Flavobacterium johnsoniae Candidate beta-glycosidase Glycoside hydrolase family 30 (Fjoh_1563)

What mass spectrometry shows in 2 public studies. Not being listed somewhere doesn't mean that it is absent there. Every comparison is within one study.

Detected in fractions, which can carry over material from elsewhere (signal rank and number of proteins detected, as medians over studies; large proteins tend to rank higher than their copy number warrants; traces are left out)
• cultured cells, membranes	no. 490 of 1800 (1 study)
• cultured cells, outer membrane	no. 540 of 1800 (1 study)

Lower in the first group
• outer membrane fraction of Flavobacterium johnsoniae UW101 grown in CYE medium; lolB1 deletion vs wild type: 5.4x (n=5)